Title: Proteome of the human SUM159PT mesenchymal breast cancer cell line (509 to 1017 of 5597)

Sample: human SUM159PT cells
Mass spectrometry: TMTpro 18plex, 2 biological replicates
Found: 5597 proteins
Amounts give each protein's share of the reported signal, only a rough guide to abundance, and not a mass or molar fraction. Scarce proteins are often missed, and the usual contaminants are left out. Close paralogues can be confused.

rank	gene	protein	share (%)
509	CYB5R3	NADH-cytochrome b5 reductase 3	0.041
510	HSD17B10	3-hydroxyacyl-CoA dehydrogenase type-2	0.041
511	EIF2AK2	Interferon-induced, double-stranded RNA-activated protein kinase	0.041
512	PIK3R4	Phosphoinositide 3-kinase regulatory subunit 4	0.041
513	RPS23	Small ribosomal subunit protein uS12	0.041
514	CHD4	Chromodomain-helicase-DNA-binding protein 4	0.041
515	PRRC2C	Protein PRRC2C	0.041
516	LARP1	La-related protein 1	0.041
517	SLFN5	Schlafen family member 5	0.041
518	IFI16	Gamma-interferon-inducible protein 16	0.041
519	SNX1	Sorting nexin-1	0.04
520	PIR	Pirin	0.04
521	DEK	Protein DEK	0.04
522	NOP56	Nucleolar protein 56	0.04
523	PREP	Prolyl endopeptidase	0.04
524	DDOST	Dolichyl-diphosphooligosaccharide--protein glycosyltransferase 48 kDa subunit	0.04
525	MON2	Protein MON2 homolog	0.04
526	NUP133	Nuclear pore complex protein Nup133	0.04
527	NSUN2	RNA cytosine C(5)-methyltransferase NSUN2	0.04
528	TMX3	Protein disulfide-isomerase TMX3	0.04
529	ARFGAP3	ADP-ribosylation factor GTPase-activating protein 3	0.04
530	SEPTIN2	Septin-2	0.04
531	PAPOLA	Poly(A) polymerase alpha	0.04
532	HTT	Huntingtin	0.04
533	TOP2A	DNA topoisomerase 2-alpha	0.04
534	PSMA1	Proteasome subunit alpha type-1	0.04
535	SAMM50	Sorting and assembly machinery component 50 homolog	0.04
536	EIF3D	Eukaryotic translation initiation factor 3 subunit D	0.04
537	ABCC1	Multidrug resistance-associated protein 1	0.04
538	NAT10	RNA cytidine acetyltransferase	0.04
539	FKBP10	Peptidyl-prolyl cis-trans isomerase FKBP10	0.04
540	RRM1	Ribonucleoside-diphosphate reductase large subunit	0.04
541	DDX18	ATP-dependent RNA helicase DDX18	0.04
542	AHSA1	Activator of 90 kDa heat shock protein ATPase homolog 1	0.04
543	EMC1	ER membrane protein complex subunit 1	0.04
544	IPO4	Importin-4	0.04
545	GSTK1	Glutathione S-transferase kappa 1	0.04
546	ALDH9A1	4-trimethylaminobutyraldehyde dehydrogenase	0.04
547	PML	Protein PML	0.039
548	PSMC3	26S proteasome regulatory subunit 6A	0.039
549	CTNND1	Catenin delta-1	0.039
550	DARS1	Aspartate--tRNA ligase, cytoplasmic	0.039
551	GTF3C1	General transcription factor 3C polypeptide 1	0.039
552	ACSL4	Long-chain-fatty-acid--CoA ligase 4	0.039
553	USP24	Ubiquitin carboxyl-terminal hydrolase 24	0.039
554	TPM4	Tropomyosin alpha-4 chain	0.039
555	FAM120A	Constitutive coactivator of PPAR-gamma-like protein 1	0.039
556	OAS3	2'-5'-oligoadenylate synthase 3	0.039
557	APEH	Acylamino-acid-releasing enzyme	0.039
558	GEMIN5	Gem-associated protein 5	0.039
559	UBE2O	(E3-independent) E2 ubiquitin-conjugating enzyme	0.039
560	RPS15A	Small ribosomal subunit protein uS8	0.039
561	RBM25	RNA-binding protein 25	0.039
562	HNRNPUL1	Heterogeneous nuclear ribonucleoprotein U-like protein 1	0.039
563	TRAP1	Heat shock protein 75 kDa, mitochondrial	0.039
564	MDH1	Malate dehydrogenase, cytoplasmic	0.039
565	PBRM1	Protein polybromo-1	0.039
566	LAP3	Cytosol aminopeptidase	0.039
567	HK2	Hexokinase-2	0.039
568	GGH	Gamma-glutamyl hydrolase	0.039
569	DIDO1	Death-inducer obliterator 1	0.039
570	HNRNPAB	Heterogeneous nuclear ribonucleoprotein A/B	0.039
571	PTK7	Inactive tyrosine-protein kinase 7	0.038
572	SERPINB1	Leukocyte elastase inhibitor	0.038
573	DDX27	Probable ATP-dependent RNA helicase DDX27	0.038
574	CAVIN1	Caveolae-associated protein 1	0.038
575	WDR36	WD repeat-containing protein 36	0.038
576	FAM3C	Protein FAM3C	0.038
577	ACAA2	3-ketoacyl-CoA thiolase, mitochondrial	0.038
578	PRKAR1A	cAMP-dependent protein kinase type I-alpha regulatory subunit	0.038
579	RIF1	Telomere-associated protein RIF1	0.038
580	TRIM25	E3 ubiquitin/ISG15 ligase TRIM25	0.038
581	CAPZA1	F-actin-capping protein subunit alpha-1	0.038
582	GEMIN4	Gem-associated protein 4	0.038
583	UNC45A	Protein unc-45 homolog A	0.038
584	RPS25	Small ribosomal subunit protein eS25	0.038
585	UBTF	Nucleolar transcription factor 1	0.038
586	RB1	Retinoblastoma-associated protein	0.038
587	GNL3	Guanine nucleotide-binding protein-like 3	0.038
588	CARS1	Cysteine--tRNA ligase, cytoplasmic	0.038
589	SRSF1	Serine/arginine-rich splicing factor 1	0.037
590	GARS1	Glycine--tRNA ligase	0.037
591	ATL3	Atlastin-3	0.037
592	SUB1	Activated RNA polymerase II transcriptional coactivator p15	0.037
593	BTF3	Transcription factor BTF3	0.037
594	GBF1	Golgi-specific brefeldin A-resistance guanine nucleotide exchange factor 1	0.037
595	PUF60	Poly(U)-binding-splicing factor PUF60	0.037
596	MMS19	MMS19 nucleotide excision repair protein homolog	0.037
597	SKIC3	Superkiller complex protein 3	0.037
598	HNRNPA1L2	Heterogeneous nuclear ribonucleoprotein A1-like 2	0.037
599	NME2	Nucleoside diphosphate kinase B	0.037
600	ABCF2	ATP-binding cassette sub-family F member 2	0.037
601	GFPT2	Glutamine--fructose-6-phosphate aminotransferase [isomerizing] 2	0.037
602	BCAT2	Branched-chain-amino-acid aminotransferase, mitochondrial	0.037
603	DLAT	Dihydrolipoyllysine-residue acetyltransferase component of pyruvate dehydrogenase complex, mitochondrial	0.037
604	GSN	Gelsolin	0.037
605	NARS1	Asparagine--tRNA ligase, cytoplasmic	0.037
606	TRMT10C	tRNA methyltransferase 10 homolog C	0.037
607	SEC24C	Protein transport protein Sec24C	0.037
608	PHB1	Prohibitin 1	0.037
609	IPO9	Importin-9	0.037
610	TBCD	Tubulin-specific chaperone D	0.037
611	STAT3	Signal transducer and activator of transcription 3	0.037
612	HERC4	Probable E3 ubiquitin-protein ligase HERC4	0.037
613	DDX5	Probable ATP-dependent RNA helicase DDX5	0.037
614	STT3A	Dolichyl-diphosphooligosaccharide--protein glycosyltransferase subunit STT3A	0.037
615	PAICS	Bifunctional phosphoribosylaminoimidazole carboxylase/phosphoribosylaminoimidazole succinocarboxamide synthetase	0.036
616	SF3A1	Splicing factor 3A subunit 1	0.036
617	RNPEP	Aminopeptidase B	0.036
618	RPL13	Large ribosomal subunit protein eL13	0.036
619	HNRNPA3	Heterogeneous nuclear ribonucleoprotein A3	0.036
620	LAMC1	Laminin subunit gamma-1	0.036
621	CASP1	Caspase-1	0.036
622	RPL17	Large ribosomal subunit protein uL22	0.036
623	SARS1	Serine--tRNA ligase, cytoplasmic	0.036
624	FLOT1	Flotillin-1	0.036
625	EIF4A3	Eukaryotic initiation factor 4A-III	0.036
626	GLO1	Lactoylglutathione lyase	0.036
627	FH	Fumarate hydratase, mitochondrial	0.036
628	AHCTF1	Protein ELYS	0.036
629	CIP2A	Protein CIP2A	0.036
630	SQOR	Sulfide:quinone oxidoreductase, mitochondrial	0.036
631	PSMD12	26S proteasome non-ATPase regulatory subunit 12	0.036
632	UBR5	E3 ubiquitin-protein ligase UBR5	0.036
633	CLASP1	CLIP-associating protein 1	0.036
634	RBM12	RNA-binding protein 12	0.036
635	DDX6	Probable ATP-dependent RNA helicase DDX6	0.036
636	EXOSC10	Exosome complex component 10	0.036
637	HSPA4L	Heat shock 70 kDa protein 4L	0.036
638	RASA1	Ras GTPase-activating protein 1	0.036
639	ZFR	Zinc finger RNA-binding protein	0.036
640	SRP68	Signal recognition particle subunit SRP68	0.035
641	DYNC1LI1	Cytoplasmic dynein 1 light intermediate chain 1	0.035
642	SUPT5H	Transcription elongation factor SPT5	0.035
643	AFG3L2	Mitochondrial inner membrane m-AAA protease component AFG3L2	0.035
644	IDE	Insulin-degrading enzyme	0.035
645	NCBP1	Nuclear cap-binding protein subunit 1	0.035
646	CBR1	Carbonyl reductase [NADPH] 1	0.035
647	ARF6	ADP-ribosylation factor 6	0.035
648	EHD1	EH domain-containing protein 1	0.035
649	ATP13A1	Endoplasmic reticulum transmembrane helix translocase	0.035
650	SYNCRIP	Heterogeneous nuclear ribonucleoprotein Q	0.035
651	DDX24	ATP-dependent RNA helicase DDX24	0.035
652	ATP5PO	ATP synthase peripheral stalk subunit OSCP, mitochondrial	0.035
653	PHGDH	D-3-phosphoglycerate dehydrogenase	0.035
654	NOLC1	Nucleolar and coiled-body phosphoprotein 1	0.035
655	LMNB2	Lamin-B2	0.035
656	GSPT1	Eukaryotic peptide chain release factor GTP-binding subunit ERF3A	0.035
657	ANK3	Ankyrin-3	0.035
658	SLC25A12	Electrogenic aspartate/glutamate antiporter SLC25A12, mitochondrial	0.035
659	RTCB	RNA-splicing ligase RtcB homolog	0.035
660	MRC2	C-type mannose receptor 2	0.035
661	HSPB1	Heat shock protein beta-1	0.035
662	TOMM70	Mitochondrial import receptor subunit TOM70	0.035
663	IDH1	Isocitrate dehydrogenase [NADP] cytoplasmic	0.035
664	COLGALT1	Procollagen galactosyltransferase 1	0.035
665	PPME1	Protein phosphatase methylesterase 1	0.035
666	CCAR1	Cell division cycle and apoptosis regulator protein 1	0.035
667	PRDX2	Peroxiredoxin-2	0.035
668	SEC16A	Protein transport protein Sec16A	0.035
669	SACM1L	Phosphatidylinositol-3-phosphatase SAC1	0.034
670	GLS	Glutaminase kidney isoform, mitochondrial	0.034
671	ITPA	Inosine triphosphate pyrophosphatase	0.034
672	SEC61A1	Protein transport protein Sec61 subunit alpha isoform 1	0.034
673	ANKFY1	Rabankyrin-5	0.034
674	RBMX	RNA-binding motif protein, X chromosome	0.034
675	TRIP13	Pachytene checkpoint protein 2 homolog	0.034
676	BAG2	BAG family molecular chaperone regulator 2	0.034
677	DSTN	Destrin	0.034
678	RPL13A	Large ribosomal subunit protein uL13	0.034
679	FRYL	Protein furry homolog-like	0.034
680	EIF2S2	Eukaryotic translation initiation factor 2 subunit 2	0.034
681	WASHC5	WASH complex subunit 5	0.034
682	NUDC	Nuclear migration protein nudC	0.034
683	DRG1	Developmentally-regulated GTP-binding protein 1	0.034
684	MRE11	Double-strand break repair protein MRE11	0.034
685	PFKL	ATP-dependent 6-phosphofructokinase, liver type	0.034
686	ME2	NAD-dependent malic enzyme, mitochondrial	0.034
687	NLN	Neurolysin, mitochondrial	0.034
688	NAP1L1	Nucleosome assembly protein 1-like 1	0.034
689	MIF	Macrophage migration inhibitory factor	0.034
690	RPS10	Small ribosomal subunit protein eS10	0.034
691	APMAP	Adipocyte plasma membrane-associated protein	0.034
692	ECHS1	Enoyl-CoA hydratase, mitochondrial	0.034
693	USP14	Ubiquitin carboxyl-terminal hydrolase 14	0.034
694	DHX36	ATP-dependent DNA/RNA helicase DHX36	0.034
695	BMS1	Ribosome biogenesis protein BMS1 homolog	0.034
696	COPG2	Coatomer subunit gamma-2	0.034
697	AKR1C2	Aldo-keto reductase family 1 member C2	0.034
698	OAT	Ornithine aminotransferase, mitochondrial	0.034
699	ACTR2	Actin-related protein 2	0.034
700	SMU1	WD40 repeat-containing protein SMU1	0.034
701	TYMP	Thymidine phosphorylase	0.034
702	ETFA	Electron transfer flavoprotein subunit alpha, mitochondrial	0.033
703	CTNNB1	Catenin beta-1	0.033
704	SUCLA2	Succinate--CoA ligase [ADP-forming] subunit beta, mitochondrial	0.033
705	FHOD1	FH1/FH2 domain-containing protein 1	0.033
706	AIMP1	Aminoacyl tRNA synthase complex-interacting multifunctional protein 1	0.033
707	COPS2	COP9 signalosome complex subunit 2	0.033
708	GAPVD1	GTPase-activating protein and VPS9 domain-containing protein 1	0.033
709	PLOD3	Multifunctional procollagen lysine hydroxylase and glycosyltransferase LH3	0.033
710	ECH1	Delta(3,5)-Delta(2,4)-dienoyl-CoA isomerase, mitochondrial	0.033
711	UTP14A	U3 small nucleolar RNA-associated protein 14 homolog A	0.033
712	MYO9B	Unconventional myosin-IXb	0.033
713	ABCF1	ATP-binding cassette sub-family F member 1	0.033
714	CALD1	Caldesmon	0.033
715	GFPT1	Glutamine--fructose-6-phosphate aminotransferase [isomerizing] 1	0.033
716	MRPS27	Small ribosomal subunit protein mS27	0.033
717	NUCB1	Nucleobindin-1	0.033
718	EIF3L	Eukaryotic translation initiation factor 3 subunit L	0.033
719	PPP2R1A	Serine/threonine-protein phosphatase 2A 65 kDa regulatory subunit A alpha isoform	0.033
720	PABPC4	Polyadenylate-binding protein 4	0.033
721	RPL5	Large ribosomal subunit protein uL18	0.033
722	SRRM2	Serine/arginine repetitive matrix protein 2	0.033
723	SH3BP4	SH3 domain-binding protein 4	0.033
724	MARS1	Methionine--tRNA ligase, cytoplasmic	0.033
725	WDR75	WD repeat-containing protein 75	0.033
726	EXOC4	Exocyst complex component 4	0.032
727	ZC3H15	Zinc finger CCCH domain-containing protein 15	0.032
728	DECR1	2,4-dienoyl-CoA reductase [(3E)-enoyl-CoA-producing], mitochondrial	0.032
729	MYO1C	Unconventional myosin-Ic	0.032
730	PARVA	Alpha-parvin	0.032
731	SLK	STE20-like serine/threonine-protein kinase	0.032
732	SIN3A	Paired amphipathic helix protein Sin3a	0.032
733	OGT	UDP-N-acetylglucosamine--peptide N-acetylglucosaminyltransferase 110 kDa subunit	0.032
734	EIF2S1	Eukaryotic translation initiation factor 2 subunit 1	0.032
735	MTDH	Protein LYRIC	0.032
736	PLIN3	Perilipin-3	0.032
737	CDC42BPB	Serine/threonine-protein kinase MRCK beta	0.032
738	NIBAN2	Protein Niban 2	0.032
739	TUFM	Elongation factor Tu, mitochondrial	0.032
740	HDGF	Hepatoma-derived growth factor	0.032
741	CAPZB	F-actin-capping protein subunit beta	0.032
742	NOP58	Nucleolar protein 58	0.032
743	BAIAP2	BAR/IMD domain-containing adapter protein 2	0.032
744	ABCD3	ATP-binding cassette sub-family D member 3	0.032
745	SMARCC2	SWI/SNF complex subunit SMARCC2	0.032
746	H2BC20P	Putative histone H2B type 2-C	0.032
747	UQCRC2	Cytochrome b-c1 complex subunit 2, mitochondrial	0.032
748	SRPRB	Signal recognition particle receptor subunit beta	0.032
749	FLOT2	Flotillin-2	0.032
750	COMT	Catechol O-methyltransferase	0.032
751	RPS5	Small ribosomal subunit protein uS7	0.032
752	NOP2	28S rRNA (cytosine(4447)-C(5))-methyltransferase	0.032
753	NOC3L	Nucleolar complex protein 3 homolog	0.032
754	RPS7	Small ribosomal subunit protein eS7	0.032
755	HSDL2	Hydroxysteroid dehydrogenase-like protein 2	0.032
756	ANP32B	Acidic leucine-rich nuclear phosphoprotein 32 family member B	0.032
757	PRDX5	Peroxiredoxin-5, mitochondrial	0.032
758	STRAP	Serine-threonine kinase receptor-associated protein	0.032
759	DIS3	Exosome complex exonuclease RRP44	0.032
760	PSMD4	26S proteasome non-ATPase regulatory subunit 4	0.031
761	NEMF	Ribosome quality control complex subunit NEMF	0.031
762	CEBPZ	CCAAT/enhancer-binding protein zeta	0.031
763	SUCLG2	Succinate--CoA ligase [GDP-forming] subunit beta, mitochondrial	0.031
764	ARHGEF2	Rho guanine nucleotide exchange factor 2	0.031
765	NF1	Neurofibromin	0.031
766	UBAP2L	Ubiquitin-associated protein 2-like	0.031
767	CAPNS1	Calpain small subunit 1	0.031
768	EEF1B2	Elongation factor 1-beta	0.031
769	PSMD5	26S proteasome non-ATPase regulatory subunit 5	0.031
770	RCC2	Protein RCC2	0.031
771	ILK	Scaffold protein ILK	0.031
772	ARHGEF1	Rho guanine nucleotide exchange factor 1	0.031
773	EIF4A1	Eukaryotic initiation factor 4A-I	0.031
774	CASP8	Caspase-8	0.031
775	PTGES3	Prostaglandin E synthase 3	0.031
776	STAG2	Cohesin subunit SA-2	0.031
777	GFM1	Elongation factor G, mitochondrial	0.031
778	GNAS	Guanine nucleotide-binding protein G(s) subunit alpha isoforms XLas	0.031
779	RO60	RNA-binding protein RO60	0.031
780	PSME2	Proteasome activator complex subunit 2	0.031
781	DHX16	Pre-mRNA-splicing factor ATP-dependent RNA helicase DHX16	0.031
782	AIFM1	Apoptosis-inducing factor 1, mitochondrial	0.031
783	UFL1	E3 UFM1-protein ligase 1	0.031
784	IQGAP3	Ras GTPase-activating-like protein IQGAP3	0.031
785	MTA2	Metastasis-associated protein MTA2	0.031
786	OPTN	Optineurin	0.031
787	PNP	Purine nucleoside phosphorylase	0.031
788	POLR1A	DNA-directed RNA polymerase I subunit RPA1	0.031
789	TPT1	Translationally-controlled tumor protein	0.031
790	POLD1	DNA polymerase delta catalytic subunit	0.031
791	RPL15	Large ribosomal subunit protein eL15	0.031
792	TUBA1C	Tubulin alpha-1C chain	0.031
793	SLTM	SAFB-like transcription modulator	0.031
794	TNS3	Tensin-3	0.031
795	TCEA1	Transcription elongation factor A protein 1	0.031
796	RANBP1	Ran-specific GTPase-activating protein	0.031
797	PLAA	Phospholipase A-2-activating protein	0.031
798	PFAS	Phosphoribosylformylglycinamidine synthase	0.031
799	EXOC2	Exocyst complex component 2	0.03
800	CLPX	ATP-dependent clpX-like chaperone, mitochondrial	0.03
801	SF1	Splicing factor 1	0.03
802	ATP2B1	Plasma membrane calcium-transporting ATPase 1	0.03
803	URB2	Unhealthy ribosome biogenesis protein 2 homolog	0.03
804	ITGA6	Integrin alpha-6	0.03
805	NAPA	Alpha-soluble NSF attachment protein	0.03
806	UMPS	Uridine 5'-monophosphate synthase	0.03
807	CNN2	Calponin-2	0.03
808	OTUB1	Ubiquitin thioesterase OTUB1	0.03
809	DPP3	Dipeptidyl peptidase 3	0.03
810	GET3	ATPase GET3	0.03
811	CD2AP	CD2-associated protein	0.03
812	HLA-A	HLA class I histocompatibility antigen, A alpha chain	0.03
813	KNTC1	Kinetochore-associated protein 1	0.03
814	PPIF	Peptidyl-prolyl cis-trans isomerase F, mitochondrial	0.03
815	RPS8	Small ribosomal subunit protein eS8	0.03
816	ELP1	Elongator complex protein 1	0.03
817	UBR1	E3 ubiquitin-protein ligase UBR1	0.03
818	GYS1	Glycogen [starch] synthase, muscle	0.03
819	SKP1	S-phase kinase-associated protein 1	0.03
820	TKFC	Triokinase/FMN cyclase	0.03
821	MAN2A1	Alpha-mannosidase 2	0.03
822	EBNA1BP2	Probable rRNA-processing protein EBP2	0.03
823	MSH6	DNA mismatch repair protein Msh6	0.03
824	CPD	Carboxypeptidase D	0.03
825	PCID2	PCI domain-containing protein 2	0.03
826	PPP6R3	Serine/threonine-protein phosphatase 6 regulatory subunit 3	0.03
827	PEBP1	Phosphatidylethanolamine-binding protein 1	0.03
828	FERMT2	Fermitin family homolog 2	0.03
829	RPS6	Small ribosomal subunit protein eS6	0.03
830	CAB39	Calcium-binding protein 39	0.03
831	PI4KA	Phosphatidylinositol 4-kinase alpha	0.03
832	MPRIP	Myosin phosphatase Rho-interacting protein	0.03
833	GOLGA4	Golgin subfamily A member 4	0.03
834	EHD4	EH domain-containing protein 4	0.029
835	CNDP2	Cytosolic non-specific dipeptidase	0.029
836	ITGA5	Integrin alpha-5	0.029
837	USP15	Ubiquitin carboxyl-terminal hydrolase 15	0.029
838	PSME4	Proteasome activator complex subunit 4	0.029
839	ITGB4	Integrin beta-4	0.029
840	DKC1	H/ACA ribonucleoprotein complex subunit DKC1	0.029
841	PRKCD	Protein kinase C delta type	0.029
842	NUP107	Nuclear pore complex protein Nup107	0.029
843	NBAS	NBAS subunit of NRZ tethering complex	0.029
844	ANXA4	Annexin A4	0.029
845	PDLIM1	PDZ and LIM domain protein 1	0.029
846	GALNT7	N-acetylgalactosaminyltransferase 7	0.029
847	SLC25A13	Electrogenic aspartate/glutamate antiporter SLC25A13, mitochondrial	0.029
848	INPPL1	Phosphatidylinositol 3,4,5-trisphosphate 5-phosphatase 2	0.029
849	NOC2L	Nucleolar complex protein 2 homolog	0.029
850	INF2	Inverted formin-2	0.029
851	YTHDC2	3'-5' RNA helicase YTHDC2	0.029
852	CLIP1	CAP-Gly domain-containing linker protein 1	0.029
853	HERC2	E3 ubiquitin-protein ligase HERC2	0.029
854	CHERP	Calcium homeostasis endoplasmic reticulum protein	0.029
855	MOGS	Mannosyl-oligosaccharide glucosidase	0.029
856	MRPL11	Large ribosomal subunit protein uL11m	0.029
857	GTF3C4	General transcription factor 3C polypeptide 4	0.029
858	RPL23A	Large ribosomal subunit protein uL23	0.029
859	PAK2	Serine/threonine-protein kinase PAK 2	0.029
860	ERC1	ELKS/Rab6-interacting/CAST family member 1	0.029
861	CUL3	Cullin-3	0.029
862	BTAF1	TATA-binding protein-associated factor 172	0.029
863	PSIP1	PC4 and SFRS1-interacting protein	0.029
864	NFKB1	Nuclear factor NF-kappa-B p105 subunit	0.029
865	COG4	Conserved oligomeric Golgi complex subunit 4	0.029
866	CPT1A	Carnitine O-palmitoyltransferase 1, liver isoform	0.029
867	RAD50	DNA repair protein RAD50	0.029
868	IDH2	Isocitrate dehydrogenase [NADP], mitochondrial	0.029
869	LGALS3	Galectin-3	0.029
870	TPM1	Tropomyosin alpha-1 chain	0.029
871	PDHB	Pyruvate dehydrogenase E1 component subunit beta, mitochondrial	0.029
872	PDHA1	Pyruvate dehydrogenase E1 component subunit alpha, somatic form, mitochondrial	0.029
873	TJP2	Tight junction protein 2	0.029
874	XPO7	Exportin-7	0.028
875	RPS18	Small ribosomal subunit protein uS13	0.028
876	SCARB1	Scavenger receptor class B member 1	0.028
877	STT3B	Dolichyl-diphosphooligosaccharide--protein glycosyltransferase subunit STT3B	0.028
878	ADSS2	Adenylosuccinate synthetase isozyme 2	0.028
879	PARP4	Protein mono-ADP-ribosyltransferase PARP4	0.028
880	HMGB1	High mobility group protein B1	0.028
881	PPP1R12A	Protein phosphatase 1 regulatory subunit 12A	0.028
882	PSMC1	26S proteasome regulatory subunit 4	0.028
883	LMAN2	Vesicular integral-membrane protein VIP36	0.028
884	KYNU	Kynureninase	0.028
885	COPS4	COP9 signalosome complex subunit 4	0.028
886	SUCLG1	Succinate--CoA ligase [ADP/GDP-forming] subunit alpha, mitochondrial	0.028
887	BRIX1	Ribosome biogenesis protein BRX1 homolog	0.028
888	RFC4	Replication factor C subunit 4	0.028
889	MTOR	Serine/threonine-protein kinase mTOR	0.028
890	LIG3	DNA ligase 3	0.028
891	MCCC2	Methylcrotonoyl-CoA carboxylase beta chain, mitochondrial	0.028
892	SAFB	Scaffold attachment factor B1	0.028
893	SLC25A24	Mitochondrial adenyl nucleotide antiporter SLC25A24	0.028
894	PIK3C3	Phosphatidylinositol 3-kinase catalytic subunit type 3	0.028
895	ANXA11	Annexin A11	0.028
896	PSMC5	26S proteasome regulatory subunit 8	0.028
897	ATM	Serine-protein kinase ATM	0.028
898	TIMM44	Mitochondrial import inner membrane translocase subunit TIM44	0.028
899	EXOC7	Exocyst complex component 7	0.028
900	ERP44	Endoplasmic reticulum resident protein 44	0.028
901	BLVRA	Biliverdin reductase A	0.028
902	BRD4	Bromodomain-containing protein 4	0.028
903	UBE2L3	Ubiquitin-conjugating enzyme E2 L3	0.028
904	NMD3	60S ribosomal export protein NMD3	0.028
905	UTP15	U3 small nucleolar RNA-associated protein 15 homolog	0.028
906	FKBP15	FK506-binding protein 15	0.028
907	CLUH	Clustered mitochondria protein homolog	0.028
908	NDUFS1	NADH-ubiquinone oxidoreductase 75 kDa subunit, mitochondrial	0.028
909	FEN1	Flap endonuclease 1	0.028
910	ERO1A	ERO1-like protein alpha	0.028
911	ANKHD1	Ankyrin repeat and KH domain-containing protein 1	0.028
912	PARP14	Protein mono-ADP-ribosyltransferase PARP14	0.028
913	CUL2	Cullin-2	0.028
914	RPL18A	Large ribosomal subunit protein eL20	0.028
915	TSG101	Tumor susceptibility gene 101 protein	0.028
916	UACA	Uveal autoantigen with coiled-coil domains and ankyrin repeats	0.027
917	TXNL1	Thioredoxin-like protein 1	0.027
918	NRP1	Neuropilin-1	0.027
919	TBCE	Tubulin-specific chaperone E	0.027
920	TPX2	Targeting protein for Xklp2	0.027
921	PSMA7	Proteasome subunit alpha type-7	0.027
922	DIMT1	Dimethyladenosine transferase	0.027
923	BCCIP	BRCA2 and CDKN1A-interacting protein	0.027
924	HNRNPF	Heterogeneous nuclear ribonucleoprotein F	0.027
925	EIF2S3	Eukaryotic translation initiation factor 2 subunit 3	0.027
926	ILVBL	2-hydroxyacyl-CoA lyase 2	0.027
927	TMEM263	Transmembrane protein 263	0.027
928	HECTD1	E3 ubiquitin-protein ligase HECTD1	0.027
929	CDC5L	Cell division cycle 5-like protein	0.027
930	RRP1B	Ribosomal RNA processing protein 1 homolog B	0.027
931	MLEC	Malectin	0.027
932	UGP2	UTP--glucose-1-phosphate uridylyltransferase	0.027
933	CSRP1	Cysteine and glycine-rich protein 1	0.027
934	DBN1	Drebrin	0.027
935	ARMT1	Damage-control phosphatase ARMT1	0.027
936	ACTR3	Actin-related protein 3	0.027
937	ECE1	Endothelin-converting enzyme 1	0.027
938	TCERG1	Transcription elongation regulator 1	0.027
939	G3BP1	Ras GTPase-activating protein-binding protein 1	0.027
940	PDCD4	Programmed cell death protein 4	0.027
941	ATP5F1C	ATP synthase F(1) complex subunit gamma, mitochondrial	0.027
942	VWA8	von Willebrand factor A domain-containing protein 8	0.027
943	SEC23A	Protein transport protein Sec23A	0.027
944	EIF3F	Eukaryotic translation initiation factor 3 subunit F	0.027
945	POR	NADPH--cytochrome P450 reductase	0.027
946	CLASP2	CLIP-associating protein 2	0.027
947	CAPRIN1	Caprin-1	0.027
948	IDH3B	Isocitrate dehydrogenase [NAD] subunit beta, mitochondrial	0.027
949	CRYBG1	Beta/gamma crystallin domain-containing protein 1	0.027
950	SNX9	Sorting nexin-9	0.027
951	GSTO1	Glutathione S-transferase omega-1	0.027
952	SNX3	Sorting nexin-3	0.027
953	TRIO	Triple functional domain protein	0.027
954	RPL7L1	Ribosomal protein uL30-like	0.027
955	PALLD	Palladin	0.027
956	ACOT7	Cytosolic acyl coenzyme A thioester hydrolase	0.027
957	MAT2A	S-adenosylmethionine synthase isoform type-2	0.027
958	EIF3J	Eukaryotic translation initiation factor 3 subunit J	0.026
959	ACAD9	Complex I assembly factor ACAD9, mitochondrial	0.026
960	MANF	Mesencephalic astrocyte-derived neurotrophic factor	0.026
961	CPT2	Carnitine O-palmitoyltransferase 2, mitochondrial	0.026
962	S100A4	Protein S100-A4	0.026
963	PDAP1	28 kDa heat- and acid-stable phosphoprotein	0.026
964	VIRMA	Protein virilizer homolog	0.026
965	PSMA4	Proteasome subunit alpha type-4	0.026
966	EDF1	Endothelial differentiation-related factor 1	0.026
967	CPSF3	Cleavage and polyadenylation specificity factor subunit 3	0.026
968	RAP1GDS1	Rap1 GTPase-GDP dissociation stimulator 1	0.026
969	TBL3	Transducin beta-like protein 3	0.026
970	EPS15L1	Epidermal growth factor receptor substrate 15-like 1	0.026
971	ARHGAP35	Rho GTPase-activating protein 35	0.026
972	CAVIN3	Caveolae-associated protein 3	0.026
973	SET	Protein SET	0.026
974	LNPEP	Leucyl-cystinyl aminopeptidase	0.026
975	ARFGEF2	Brefeldin A-inhibited guanine nucleotide-exchange protein 2	0.026
976	STAU1	Double-stranded RNA-binding protein Staufen homolog 1	0.026
977	DNAJB1	DnaJ homolog subfamily B member 1	0.026
978	RAB14	Ras-related protein Rab-14	0.026
979	SPAG9	C-Jun-amino-terminal kinase-interacting protein 4	0.026
980	GSDME	Gasdermin-E	0.026
981	PDXDC1	Pyridoxal-dependent decarboxylase domain-containing protein 1	0.026
982	NIPBL	Nipped-B-like protein	0.026
983	DNPEP	Aspartyl aminopeptidase	0.026
984	DDX52	Probable ATP-dependent RNA helicase DDX52	0.026
985	SPR	Sepiapterin reductase	0.026
986	FAM114A1	Protein NOXP20	0.026
987	TBL1XR1	F-box-like/WD repeat-containing protein TBL1XR1	0.026
988	PSAT1	Phosphoserine aminotransferase	0.026
989	SEPTIN7	Septin-7	0.026
990	AP3M1	AP-3 complex subunit mu-1	0.026
991	NEK9	Serine/threonine-protein kinase Nek9	0.026
992	GLYR1	Cytokine-like nuclear factor N-PAC	0.026
993	VAPA	Vesicle-associated membrane protein-associated protein A	0.026
994	HNRNPH3	Heterogeneous nuclear ribonucleoprotein H3	0.026
995	PHF3	PHD finger protein 3	0.026
996	SNW1	SNW domain-containing protein 1	0.026
997	RPS17	Small ribosomal subunit protein eS17	0.026
998	PSMB1	Proteasome subunit beta type-1	0.026
999	ITPRID2	Protein ITPRID2	0.026
1000	PSMD14	26S proteasome non-ATPase regulatory subunit 14	0.026
1001	CAV1	Caveolin-1	0.026
1002	KYAT3	Kynurenine--oxoglutarate transaminase 3	0.026
1003	SERBP1	SERPINE1 mRNA-binding protein 1	0.026
1004	RTRAF	RNA transcription, translation and transport factor protein	0.026
1005	ATAD2	ATPase family AAA domain-containing protein 2	0.026
1006	FAH	Fumarylacetoacetase	0.025
1007	HBS1L	HBS1-like protein	0.025
1008	RAI14	Ankycorbin	0.025
1009	HSPA14	Heat shock 70 kDa protein 14	0.025
1010	CSK	Tyrosine-protein kinase CSK	0.025
1011	NAA50	N-alpha-acetyltransferase 50	0.025
1012	CASK	Peripheral plasma membrane protein CASK	0.025
1013	EXOC1	Exocyst complex component 1	0.025
1014	LSS	Lanosterol synthase	0.025
1015	ROCK2	Rho-associated protein kinase 2	0.025
1016	RPL14	Large ribosomal subunit protein eL14	0.025
1017	CUL4A	Cullin-4A	0.025